**Uridylate kinase (pyrH), Mycolicibacterium smegmatis [A0QVD9]**

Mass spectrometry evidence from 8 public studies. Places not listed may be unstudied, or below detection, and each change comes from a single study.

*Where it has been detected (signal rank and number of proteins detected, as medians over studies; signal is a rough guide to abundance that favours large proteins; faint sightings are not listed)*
• cultured cells  no. 720 of 2800 (7 studies, 420 to 860)

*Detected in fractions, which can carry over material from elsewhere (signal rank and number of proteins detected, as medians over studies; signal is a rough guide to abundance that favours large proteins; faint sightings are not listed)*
• cultured cells, soluble fraction  no. 370 of 1600 (1 study)
• cultured cells, ribosomes  no. 910 of 3100 (1 study)